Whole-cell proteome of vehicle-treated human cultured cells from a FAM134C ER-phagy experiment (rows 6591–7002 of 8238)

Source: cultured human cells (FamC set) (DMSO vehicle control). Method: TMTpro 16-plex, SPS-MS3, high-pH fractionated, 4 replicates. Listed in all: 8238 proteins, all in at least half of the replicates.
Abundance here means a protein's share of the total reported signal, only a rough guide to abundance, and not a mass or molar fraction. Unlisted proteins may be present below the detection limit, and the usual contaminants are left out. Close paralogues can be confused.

• LIN52 (Protein lin-52 homolog): 17 ppm
• ANGEL2 (Protein angel homolog 2): 17 ppm
• NXN (Nucleoredoxin): 17 ppm
• ZNF740 (Zinc finger protein 740): 17 ppm
• RNF220 (E3 ubiquitin-protein ligase RNF220): 17 ppm
• DESI1 (Desumoylating isopeptidase 1): 17 ppm
• TMEM9 (Proton-transporting V-type ATPase complex assembly regulator TMEM9): 17 ppm
• HPS1 (BLOC-3 complex member HPS1): 17 ppm
• FAM185A (Protein FAM185A): 17 ppm
• FGGY (FGGY carbohydrate kinase domain-containing protein): 17 ppm
• MAPDA (N6-Methyl-AMP deaminase): 17 ppm
• SLC41A3 (Solute carrier family 41 member 3): 17 ppm
• TOM1L2 (TOM1-like protein 2): 17 ppm
• CCP110 (Centriolar coiled-coil protein of 110 kDa): 17 ppm
• NUB1 (NEDD8 ultimate buster 1): 17 ppm
• RXYLT1 (Ribitol-5-phosphate xylosyltransferase 1): 17 ppm
• MZT1 (Mitotic-spindle organizing protein 1): 16 ppm
• CCM2 (Cerebral cavernous malformations 2 protein): 16 ppm
• UQCR10 (Cytochrome b-c1 complex subunit 9): 16 ppm
• PUS10 (tRNA pseudouridine synthase Pus10): 16 ppm
• MARCHF7 (E3 ubiquitin-protein ligase MARCHF7): 16 ppm
• ZNF579 (Zinc finger protein 579): 16 ppm
• TRIM22 (E3 ubiquitin-protein ligase TRIM22): 16 ppm
• TRAF7 (E3 ubiquitin-protein ligase TRAF7): 16 ppm
• RPS6KB2 (Ribosomal protein S6 kinase beta-2): 16 ppm
• MLLT1 (Protein ENL): 16 ppm
• DXO (Decapping and exoribonuclease protein): 16 ppm
• UBN2 (Ubinuclein-2): 16 ppm
• PARD6B (Partitioning defective 6 homolog beta): 16 ppm
• SEC61A2 (Protein transport protein Sec61 subunit alpha isoform 2): 16 ppm
• PLEKHA3 (Pleckstrin homology domain-containing family A member 3): 16 ppm
• SFT2D3 (Vesicle transport protein SFT2C): 16 ppm
• SGSM3 (Small G protein signaling modulator 3): 16 ppm
• AGA (N(4)-(beta-N-acetylglucosaminyl)-L-asparaginase): 16 ppm
• PARD6G (Partitioning defective 6 homolog gamma): 16 ppm
• ARHGEF6 (Rho guanine nucleotide exchange factor 6): 16 ppm
• CHST3 (Carbohydrate sulfotransferase 3): 16 ppm
• DDX12P (Putative ATP-dependent DNA helicase DDX12): 16 ppm
• ZNF827 (Zinc finger protein 827): 16 ppm
• USP6NL (USP6 N-terminal-like protein): 16 ppm
• TMEM184B (Transmembrane protein 184B): 16 ppm
• FBXL20 (F-box/LRR-repeat protein 20): 16 ppm
• POM121 (Nuclear envelope pore membrane protein POM 121): 16 ppm
• RCCD1 (RCC1 domain-containing protein 1): 16 ppm
• SLCO2A1 (Solute carrier organic anion transporter family member 2A1): 16 ppm
• ZNF512B (Zinc finger protein 512B): 16 ppm
• MTRFR (Mitochondrial translation release factor in rescue): 16 ppm
• KCTD5 (BTB/POZ domain-containing protein KCTD5): 16 ppm
• SLC39A1 (Zinc transporter ZIP1): 16 ppm
• KLHL29 (Kelch-like protein 29): 16 ppm
• MOB3A (MOB kinase activator 3A): 16 ppm
• IQSEC1 (IQ motif and SEC7 domain-containing protein 1): 16 ppm
• BET1 (BET1 homolog): 16 ppm
• BTBD3 (BTB/POZ domain-containing protein 3): 16 ppm
• TSR3 (18S rRNA aminocarboxypropyltransferase): 16 ppm
• GGT7 (Glutathione hydrolase 7): 16 ppm
• NUAK1 (NUAK family SNF1-like kinase 1): 16 ppm
• TMPPE (Transmembrane protein with metallophosphoesterase domain): 16 ppm
• KBTBD4 (Kelch repeat and BTB domain-containing protein 4): 16 ppm
• ACVR2A (Activin receptor type-2A): 16 ppm
• SCAI (Protein SCAI): 16 ppm
• UBE2H (Ubiquitin-conjugating enzyme E2 H): 16 ppm
• KXD1 (KxDL motif-containing protein 1): 16 ppm
• TAF9B (Transcription initiation factor TFIID subunit 9B): 16 ppm
• NCALD (Neurocalcin-delta): 16 ppm
• ADAT2 (tRNA-specific adenosine deaminase 2): 16 ppm
• TNRC6A (Trinucleotide repeat-containing gene 6A protein): 16 ppm
• SLC27A6 (Long-chain fatty acid transport protein 6): 16 ppm
• MRPS24 (Small ribosomal subunit protein uS3m): 16 ppm
• SH3BP5L (SH3 domain-binding protein 5-like): 16 ppm
• IKZF5 (Zinc finger protein Pegasus): 16 ppm
• HEXIM2 (Protein HEXIM2): 16 ppm
• TK2 (Thymidine kinase 2, mitochondrial): 16 ppm
• PIGA (Phosphatidylinositol N-acetylglucosaminyltransferase subunit A): 16 ppm
• SELENOK (Selenoprotein K): 16 ppm
• ERBB2 (Receptor tyrosine-protein kinase erbB-2): 16 ppm
• ATXN7L3 (Ataxin-7-like protein 3): 16 ppm
• COX7B (Cytochrome c oxidase subunit 7B, mitochondrial): 16 ppm
• TEAD4 (Transcriptional enhancer factor TEF-3): 16 ppm
• BTBD10 (BTB/POZ domain-containing protein 10): 16 ppm
• MSL2 (E3 ubiquitin-protein ligase MSL2): 16 ppm
• WASF3 (Actin-binding protein WASF3): 16 ppm
• CMTM3 (CKLF-like MARVEL transmembrane domain-containing protein 3): 16 ppm
• AFAP1L1 (Actin filament-associated protein 1-like 1): 16 ppm
• SLC38A9 (Neutral amino acid transporter 9): 16 ppm
• RGP1 (RAB6A-GEF complex partner protein 2): 16 ppm
• PRMT9 (Protein arginine N-methyltransferase 9): 16 ppm
• ZNF417 (Zinc finger protein 417): 16 ppm
• POLR3H (DNA-directed RNA polymerase III subunit RPC8): 16 ppm
• STN1 (CST complex subunit STN1): 16 ppm
• CHKA (Choline kinase alpha): 16 ppm
• SMPD2 (Sphingomyelin phosphodiesterase 2): 16 ppm
• TMED8 (Protein TMED8): 16 ppm
• PSMG4 (Proteasome assembly chaperone 4): 16 ppm
• SDHAF4 (Succinate dehydrogenase assembly factor 4, mitochondrial): 16 ppm
• XAGE2 (X antigen family member 2): 16 ppm
• ABHD5 (1-acylglycerol-3-phosphate O-acyltransferase ABHD5): 16 ppm
• PHC3 (Polyhomeotic-like protein 3): 15 ppm
• DCAF4 (DDB1- and CUL4-associated factor 4): 15 ppm
• AMER1 (APC membrane recruitment protein 1): 15 ppm
• CLIP4 (CAP-Gly domain-containing linker protein 4): 15 ppm
• ARL14EP (ARL14 effector protein): 15 ppm
• KCTD14 (BTB/POZ domain-containing protein KCTD14): 15 ppm
• SELENOT (Thioredoxin reductase-like selenoprotein T): 15 ppm
• PLEKHG2 (Pleckstrin homology domain-containing family G member 2): 15 ppm
• VPS72 (Vacuolar protein sorting-associated protein 72 homolog): 15 ppm
• ITFG1 (T-cell immunomodulatory protein): 15 ppm
• SP140L (Nuclear body protein SP140-like protein): 15 ppm
• ERN1 (Serine/threonine-protein kinase/endoribonuclease IRE1): 15 ppm
• TRMT11 (tRNA (guanine(10)-N(2))-methyltransferase TRMT11): 15 ppm
• TEDC1 (Tubulin epsilon and delta complex protein 1): 15 ppm
• XIAP (E3 ubiquitin-protein ligase XIAP): 15 ppm
• ABCB8 (Mitochondrial potassium channel ATP-binding subunit): 15 ppm
• CT83 (Kita-kyushu lung cancer antigen 1): 15 ppm
• WDR13 (WD repeat-containing protein 13): 15 ppm
• CDK2AP1 (Cyclin-dependent kinase 2-associated protein 1): 15 ppm
• LIN37 (Protein lin-37 homolog): 15 ppm
• MRM2 (rRNA methyltransferase 2, mitochondrial): 15 ppm
• GOLPH3L (Golgi phosphoprotein 3-like): 15 ppm
• CST3 (Cystatin-C): 15 ppm
• HPS6 (BLOC-2 complex member HPS6): 15 ppm
• DYNLT1 (Dynein light chain Tctex-type 1): 15 ppm
• IQSEC2 (IQ motif and SEC7 domain-containing protein 2): 15 ppm
• ING2 (Inhibitor of growth protein 2): 15 ppm
• STK35 (Serine/threonine-protein kinase 35): 15 ppm
• MEF2D (Myocyte-specific enhancer factor 2D): 15 ppm
• PITPNC1 (Cytoplasmic phosphatidylinositol transfer protein 1): 15 ppm
• SIAH1 (E3 ubiquitin-protein ligase SIAH1): 15 ppm
• AEBP1 (Adipocyte enhancer-binding protein 1): 15 ppm
• WWC1 (Protein KIBRA): 15 ppm
• RFX3 (Transcription factor RFX3): 15 ppm
• MMACHC (Cyanocobalamin reductase / alkylcobalamin dealkylase): 15 ppm
• NR2C1 (Nuclear receptor subfamily 2 group C member 1): 15 ppm
• RPS6KA5 (Ribosomal protein S6 kinase alpha-5): 15 ppm
• TSEN54 (tRNA-splicing endonuclease subunit Sen54): 15 ppm
• PSMC3IP (Homologous-pairing protein 2 homolog): 15 ppm
• LDHC (L-lactate dehydrogenase C chain): 15 ppm
• CAMKK1 (Calcium/calmodulin-dependent protein kinase kinase 1): 15 ppm
• GPSM2 (G-protein-signaling modulator 2): 15 ppm
• TRPC4AP (Short transient receptor potential channel 4-associated protein): 15 ppm
• SERGEF (Secretion-regulating guanine nucleotide exchange factor): 15 ppm
• YIPF5 (Protein YIPF5): 15 ppm
• TBC1D12 (TBC1 domain family member 12): 15 ppm
• CNRIP1 (CB1 cannabinoid receptor-interacting protein 1): 15 ppm
• SH3RF3 (E3 ubiquitin-protein ligase SH3RF3): 15 ppm
• LYPLAL1 (Lysophospholipase-like protein 1): 15 ppm
• ADAM15 (Disintegrin and metalloproteinase domain-containing protein 15): 15 ppm
• MBLAC2 (Acyl-coenzyme A thioesterase MBLAC2): 15 ppm
• KISS1 (Metastasis-suppressor KiSS-1): 15 ppm
• ILDR2 (Immunoglobulin-like domain-containing receptor 2): 15 ppm
• TMEM38B (Trimeric intracellular cation channel type B): 15 ppm
• HLA-B (HLA class I histocompatibility antigen, B alpha chain): 15 ppm
• PNPLA4 (Patatin-like phospholipase domain-containing protein 4): 15 ppm
• ATAT1 (Alpha-tubulin N-acetyltransferase 1): 15 ppm
• GLUL (Glutamine synthetase): 15 ppm
• POMGNT1 (Protein O-linked-mannose beta-1,2-N-acetylglucosaminyltransferase 1): 15 ppm
• KHNYN (Protein KHNYN): 15 ppm
• DENND5A (DENN domain-containing protein 5A): 15 ppm
• MTM1 (Myotubularin): 15 ppm
• TRPS1 (Zinc finger transcription factor Trps1): 15 ppm
• SLF2 (SMC5-SMC6 complex localization factor protein 2): 15 ppm
• TCEAL1 (Transcription elongation factor A protein-like 1): 15 ppm
• HROB (Homologous recombination OB-fold protein): 15 ppm
• SYT11 (Synaptotagmin-11): 15 ppm
• NECTIN1 (Nectin-1): 15 ppm
• ARID3A (AT-rich interactive domain-containing protein 3A): 15 ppm
• FBLN1 (Fibulin-1): 15 ppm
• ATG101 (Autophagy-related protein 101): 15 ppm
• MRPL18 (Large ribosomal subunit protein uL18m): 15 ppm
• CCNF (Cyclin-F): 15 ppm
• MTSS2 (Protein MTSS 2): 15 ppm
• ZNF428 (Zinc finger protein 428): 15 ppm
• CTDSP1 (Carboxy-terminal domain RNA polymerase II polypeptide A small phosphatase 1): 15 ppm
• RASSF2 (Ras association domain-containing protein 2): 15 ppm
• EZH1 (Histone-lysine N-methyltransferase EZH1): 15 ppm
• RPAP2 (Putative RNA polymerase II subunit B1 CTD phosphatase RPAP2): 15 ppm
• PCBP4 (Poly(rC)-binding protein 4): 15 ppm
• TEPSIN (AP-4 complex accessory subunit Tepsin): 15 ppm
• CNOT8 (CCR4-NOT transcription complex subunit 8): 15 ppm
• RNF145 (RING finger protein 145): 15 ppm
• UVRAG (UV radiation resistance-associated gene protein): 15 ppm
• BACC1 (BPTF-associated chromatin complex component 1): 15 ppm
• GABARAP (Gamma-aminobutyric acid receptor-associated protein): 15 ppm
• HMGXB4 (HMG domain-containing protein 4): 15 ppm
• SUPT7L (STAGA complex 65 subunit gamma): 15 ppm
• TSPAN4 (Tetraspanin-4): 15 ppm
• RARA (Retinoic acid receptor alpha): 15 ppm
• EPHB1 (Ephrin type-B receptor 1): 15 ppm
• KIAA1549L (UPF0606 protein KIAA1549L): 14 ppm
• ACOT4 (Peroxisomal succinyl-coenzyme A thioesterase): 14 ppm
• OVCA2 (Esterase OVCA2): 14 ppm
• HYCC1 (Hyccin): 14 ppm
• FKBPL (FK506-binding protein-like): 14 ppm
• KATNBL1 (KATNB1-like protein 1): 14 ppm
• ZSCAN25 (Zinc finger and SCAN domain-containing protein 25): 14 ppm
• C1orf21 (Uncharacterized protein C1orf21): 14 ppm
• RNF181 (E3 ubiquitin-protein ligase RNF181): 14 ppm
• MLLT10 (Protein AF-10): 14 ppm
• GEMIN6 (Gem-associated protein 6): 14 ppm
• DTNBP1 (Dysbindin): 14 ppm
• SHPK (Sedoheptulokinase): 14 ppm
• PPIP5K1 (Inositol hexakisphosphate and diphosphoinositol-pentakisphosphate kinase 1): 14 ppm
• ZZZ3 (ZZ-type zinc finger-containing protein 3): 14 ppm
• CRCP (DNA-directed RNA polymerase III subunit RPC9): 14 ppm
• DNPH1 (5-hydroxymethyl-dUMP N-hydrolase): 14 ppm
• GPR39 (G-protein coupled receptor 39): 14 ppm
• ZNF12 (Zinc finger protein 12): 14 ppm
• SSH1 (Protein phosphatase Slingshot homolog 1): 14 ppm
• DTD2 (D-aminoacyl-tRNA deacylase 2): 14 ppm
• BORCS7 (BLOC-1-related complex subunit 7): 14 ppm
• TUSC1 (Tumor suppressor candidate gene 1 protein): 14 ppm
• TXNDC15 (Thioredoxin domain-containing protein 15): 14 ppm
• INPP5K (Inositol polyphosphate 5-phosphatase K): 14 ppm
• DENND4B (DENN domain-containing protein 4B): 14 ppm
• CEP57 (Centrosomal protein of 57 kDa): 14 ppm
• BRAF (Serine/threonine-protein kinase B-raf): 14 ppm
• BCL7C (B-cell CLL/lymphoma 7 protein family member C): 14 ppm
• SPA17 (Sperm surface protein Sp17): 14 ppm
• TMOD1 (Tropomodulin-1): 14 ppm
• POLM (DNA-directed DNA/RNA polymerase mu): 14 ppm
• CCNE2 (G1/S-specific cyclin-E2): 14 ppm
• ZNF70 (Zinc finger protein 70): 14 ppm
• MTBP (Mdm2-binding protein): 14 ppm
• VEZT (Vezatin): 14 ppm
• TINAGL1 (Tubulointerstitial nephritis antigen-like): 14 ppm
• CUL9 (Cullin-9): 14 ppm
• PALB2 (Partner and localizer of BRCA2): 14 ppm
• MAPT (Microtubule-associated protein tau): 14 ppm
• SFXN5 (Sideroflexin-5): 14 ppm
• GPATCH2 (G patch domain-containing protein 2): 14 ppm
• OCC1 (Overexpressed in colon carcinoma 1 protein): 14 ppm
• STK25 (Serine/threonine-protein kinase 25): 14 ppm
• FKRP (Ribitol 5-phosphate transferase FKRP): 14 ppm
• STX6 (Syntaxin-6): 14 ppm
• SLC67A1 (Solute carrier family 67 member A1): 14 ppm
• HABP2 (Factor VII-activating protease): 14 ppm
• BTD (Biotinidase): 14 ppm
• GSTA4 (Glutathione S-transferase A4): 14 ppm
• PXK (PX domain-containing protein kinase-like protein): 14 ppm
• TSPYL2 (Testis-specific Y-encoded-like protein 2): 14 ppm
• Mgu (Uroporphyrinogen-III synthase): 14 ppm
• NEU3 (Sialidase-3): 14 ppm
• ATP7B (Copper-transporting ATPase 2): 14 ppm
• MCUB (Calcium uniporter regulatory subunit MCUb, mitochondrial): 14 ppm
• CRY1 (Cryptochrome-1): 14 ppm
• CD99 (CD99 antigen): 14 ppm
• AGPAT2 (1-acyl-sn-glycerol-3-phosphate acyltransferase beta): 14 ppm
• CHRAC1 (Chromatin accessibility complex protein 1): 14 ppm
• ITM2C (Integral membrane protein 2C): 14 ppm
• MOCS3 (Adenylyltransferase and sulfurtransferase MOCS3): 14 ppm
• ASF1B (Histone chaperone ASF1B): 14 ppm
• RNF13 (E3 ubiquitin-protein ligase RNF13): 14 ppm
• ECM1 (Extracellular matrix protein 1): 14 ppm
• FAM234B (Protein FAM234B): 14 ppm
• CDK3 (Cyclin-dependent kinase 3): 14 ppm
• AFF3 (AF4/FMR2 family member 3): 14 ppm
• S100A4 (Protein S100-A4): 14 ppm
• FITM2 (Acyl-coenzyme A diphosphatase FITM2): 14 ppm
• DVL3 (Segment polarity protein dishevelled homolog DVL-3): 14 ppm
• NME3 (Nucleoside diphosphate kinase 3): 14 ppm
• TRIM44 (Tripartite motif-containing protein 44): 14 ppm
• SGSH (N-sulphoglucosamine sulphohydrolase): 14 ppm
• NAB1 (NGFI-A-binding protein 1): 14 ppm
• AGPAT4 (1-acyl-sn-glycerol-3-phosphate acyltransferase delta): 14 ppm
• ATXN7 (Ataxin-7): 14 ppm
• SRCIN1 (SRC kinase signaling inhibitor 1): 14 ppm
• MDK (Midkine): 14 ppm
• PPP1CC (Serine/threonine-protein phosphatase PP1-gamma catalytic subunit): 14 ppm
• SRD5A3 (Polyprenal reductase): 14 ppm
• MARVELD1 (MARVEL domain-containing protein 1): 14 ppm
• TUBE1 (Tubulin epsilon chain): 14 ppm
• IFT20 (Intraflagellar transport protein 20 homolog): 14 ppm
• SYNGR2 (Synaptogyrin-2): 14 ppm
• TRAF3IP1 (TRAF3-interacting protein 1): 14 ppm
• SP6 (Transcription factor Sp6): 14 ppm
• ZDHHC20 (Palmitoyltransferase ZDHHC20): 14 ppm
• DENND1A (DENN domain-containing protein 1A): 14 ppm
• CCNQ (Cyclin-Q): 13 ppm
• RAB3IP (Rab-3A-interacting protein): 13 ppm
• YOD1 (Ubiquitin thioesterase OTU1): 13 ppm
• ZNF711 (Zinc finger protein 711): 13 ppm
• MAP2K7 (Dual specificity mitogen-activated protein kinase kinase 7): 13 ppm
• EML2 (Echinoderm microtubule-associated protein-like 2): 13 ppm
• B3GNT2 (N-acetyllactosaminide beta-1,3-N-acetylglucosaminyltransferase 2): 13 ppm
• ATL1 (Atlastin-1): 13 ppm
• PHF20 (PHD finger protein 20): 13 ppm
• SEPHS2 (Selenide, water dikinase 2): 13 ppm
• KBTBD11 (Kelch repeat and BTB domain-containing protein 11): 13 ppm
• LTBP2 (Latent-transforming growth factor beta-binding protein 2): 13 ppm
• SAPCD2 (Suppressor APC domain-containing protein 2): 13 ppm
• CLCN6 (H(+)/Cl(-) exchange transporter 6): 13 ppm
• HDDC3 (Guanosine-3',5'-bis(diphosphate) 3'-pyrophosphohydrolase MESH1): 13 ppm
• PPTC7 (Protein phosphatase PTC7 homolog): 13 ppm
• RFX7 (DNA-binding protein RFX7): 13 ppm
• EVI5 (Ecotropic viral integration site 5 protein homolog): 13 ppm
• TLCD3A (TLC domain-containing protein 3A): 13 ppm
• POMP (Proteasome maturation protein): 13 ppm
• ITGB8 (Integrin beta-8): 13 ppm
• TMEM223 (Transmembrane protein 223): 13 ppm
• TSC22D2 (TSC22 domain family protein 2): 13 ppm
• SREBF1 (Sterol regulatory element-binding protein 1): 13 ppm
• MAP2K5 (Dual specificity mitogen-activated protein kinase kinase 5): 13 ppm
• TFDP1 (Transcription factor Dp-1): 13 ppm
• JARID2 (Protein Jumonji): 13 ppm
• NFIX (Nuclear factor 1 X-type): 13 ppm
• AIRIM (AFG2-interacting ribosome maturation factor): 13 ppm
• INO80C (INO80 complex subunit C): 13 ppm
• SIPA1L3 (Signal-induced proliferation-associated 1-like protein 3): 13 ppm
• DNLZ (DNL-type zinc finger protein): 13 ppm
• FAM219A (Protein FAM219A): 13 ppm
• CNST (Consortin): 13 ppm
• ZNF587B (Zinc finger protein 587B): 13 ppm
• ZNF121 (Zinc finger protein 121): 13 ppm
• RAC2 (Ras-related C3 botulinum toxin substrate 2): 13 ppm
• DHDDS (Dehydrodolichyl diphosphate synthase complex subunit DHDDS): 13 ppm
• KAT6B (Histone acetyltransferase KAT6B): 13 ppm
• PKN3 (Serine/threonine-protein kinase N3): 13 ppm
• PGS1 (CDP-diacylglycerol--glycerol-3-phosphate 3-phosphatidyltransferase, mitochondrial): 13 ppm
• DCLRE1C (Protein artemis): 13 ppm
• ASB3 (Ankyrin repeat and SOCS box protein 3): 13 ppm
• ALDH3B1 (Aldehyde dehydrogenase family 3 member B1): 13 ppm
• SETD1B (Histone-lysine N-methyltransferase SETD1B): 13 ppm
• TBKBP1 (TANK-binding kinase 1-binding protein 1): 13 ppm
• PYURF (Protein preY, mitochondrial): 13 ppm
• DYNLT3 (Dynein light chain Tctex-type 3): 13 ppm
• IMPA2 (Inositol monophosphatase 2): 13 ppm
• CEP83 (Centrosomal protein of 83 kDa): 13 ppm
• ZSWIM8 (Zinc finger SWIM domain-containing protein 8): 13 ppm
• XRCC3 (DNA repair protein XRCC3): 13 ppm
• REM1 (GTP-binding protein REM 1): 13 ppm
• PLD3 (5'-3' exonuclease PLD3): 13 ppm
• CHIC2 (Cysteine-rich hydrophobic domain-containing protein 2): 13 ppm
• USP40 (Ubiquitin carboxyl-terminal hydrolase 40): 13 ppm
• LIX1L (LIX1-like protein): 13 ppm
• PNKD (Probable thioesterase PNKD): 13 ppm
• GPBP1 (Vasculin): 13 ppm
• MERTK (Tyrosine-protein kinase Mer): 13 ppm
• LRATD2 (Protein LRATD2): 13 ppm
• BAK1 (Bcl-2 homologous antagonist/killer): 13 ppm
• FAM169A (Soluble lamin-associated protein of 75 kDa): 13 ppm
• RRAD (GTP-binding protein RAD): 13 ppm
• GORAB (RAB6-interacting golgin): 13 ppm
• MECOM (Histone-lysine N-methyltransferase MECOM): 13 ppm
• NOTCH3 (Neurogenic locus notch homolog protein 3): 13 ppm
• IGFBP7 (Insulin-like growth factor-binding protein 7): 13 ppm
• FAM161A (Protein FAM161A): 13 ppm
• RPS27L (Ribosomal protein eS27-like): 13 ppm
• UBE3D (E3 ubiquitin-protein ligase E3D): 13 ppm
• UBE2J2 (Ubiquitin-conjugating enzyme E2 J2): 13 ppm
• ACBD7 (Acyl-CoA-binding domain-containing protein 7): 13 ppm
• SYCE1 (Synaptonemal complex central element protein 1): 13 ppm
• ZKSCAN1 (Zinc finger protein with KRAB and SCAN domains 1): 13 ppm
• TGIF1 (Homeobox protein TGIF1): 13 ppm
• LENG1 (Leukocyte receptor cluster member 1): 13 ppm
• UNKL (Putative E3 ubiquitin-protein ligase UNKL): 13 ppm
• IVNS1ABP (Influenza virus NS1A-binding protein): 13 ppm
• TAF12 (Transcription initiation factor TFIID subunit 12): 13 ppm
• MITF (Microphthalmia-associated transcription factor): 13 ppm
• NEK1 (Serine/threonine-protein kinase Nek1): 13 ppm
• MSRB2 (Methionine-R-sulfoxide reductase B2, mitochondrial): 13 ppm
• ABCD1 (ATP-binding cassette sub-family D member 1): 13 ppm
• CAB39L (Calcium-binding protein 39-like): 13 ppm
• BRF2 (Transcription factor IIIB 50 kDa subunit): 13 ppm
• ZFP37 (Zinc finger protein 37 homolog): 13 ppm
• TEAD3 (Transcriptional enhancer factor TEF-5): 13 ppm
• HKDC1 (Hexokinase HKDC1): 13 ppm
• PCNX1 (Pecanex-like protein 1): 13 ppm
• SNAPC2 (snRNA-activating protein complex subunit 2): 13 ppm
• ARMC5 (Armadillo repeat-containing protein 5): 12 ppm
• LLGL2 (LLGL scribble cell polarity complex component 2): 12 ppm
• CUX2 (Homeobox protein cut-like 2): 12 ppm
• LYRM2 (LYR motif-containing protein 2): 12 ppm
• FERRY3 (Ferry endosomal RAB5 effector complex subunit 3): 12 ppm
• EXT1 (Exostosin-1): 12 ppm
• CCPG1 (Cell cycle progression protein 1): 12 ppm
• RPS29 (Small ribosomal subunit protein uS14): 12 ppm
• DTX2 (Probable E3 ubiquitin-protein ligase DTX2): 12 ppm
• FGFR1 (Fibroblast growth factor receptor 1): 12 ppm
• CEP63 (Centrosomal protein of 63 kDa): 12 ppm
• RBX1 (E3 ubiquitin-protein ligase RBX1): 12 ppm
• FBXW9 (F-box/WD repeat-containing protein 9): 12 ppm
• ZCRB1 (Zinc finger CCHC-type and RNA-binding motif-containing protein 1): 12 ppm
• SRSF8 (Serine/arginine-rich splicing factor 8): 12 ppm
• NEK6 (Serine/threonine-protein kinase Nek6): 12 ppm
• KCTD21 (BTB/POZ domain-containing protein KCTD21): 12 ppm
• PGAP4 (GPI-N-acetylgalactosamine transferase PGAP4): 12 ppm
• GRK3 (G protein-coupled receptor kinase 3): 12 ppm
• OGFOD3 (2-oxoglutarate and iron-dependent oxygenase domain-containing protein 3): 12 ppm
• HMGCLL1 (3-hydroxy-3-methylglutaryl-CoA lyase, cytoplasmic): 12 ppm
• PIAS1 (E3 SUMO-protein ligase PIAS1): 12 ppm
• GRID1 (Glutamate receptor ionotropic, delta-1): 12 ppm
• MIEF1 (Mitochondrial dynamics protein MIEF1): 12 ppm
• PCGF6 (Polycomb group RING finger protein 6): 12 ppm
• BBS9 (Protein PTHB1): 12 ppm
• SNAP47 (Synaptosomal-associated protein 47): 12 ppm
• ELF1 (ETS-related transcription factor Elf-1): 12 ppm
• CIAO2A (Cytosolic iron-sulfur assembly component 2A): 12 ppm
• TTC39A (Tetratricopeptide repeat protein 39A): 12 ppm
• CDC42EP2 (Cdc42 effector protein 2): 12 ppm
• PPP1R14C (Protein phosphatase 1 regulatory subunit 14C): 12 ppm
• SLC43A2 (Large neutral amino acids transporter small subunit 4): 12 ppm
• SEPTIN4 (Septin-4): 12 ppm
• DCLRE1B (5' exonuclease Apollo): 12 ppm
• DPYD (Dihydropyrimidine dehydrogenase [NADP(+)]): 12 ppm
• CHMP4C (Charged multivesicular body protein 4c): 12 ppm
• GABPB2 (GA-binding protein subunit beta-2): 12 ppm
• KIF3C (Kinesin-like protein KIF3C): 12 ppm
• CRTC1 (CREB-regulated transcription coactivator 1): 12 ppm
• SPRED2 (Sprouty-related, EVH1 domain-containing protein 2): 12 ppm
• SLC6A15 (Sodium-dependent neutral amino acid transporter B(0)AT2): 12 ppm
• ZNF48 (Zinc finger protein 48): 12 ppm
• EAPP (E2F-associated phosphoprotein): 12 ppm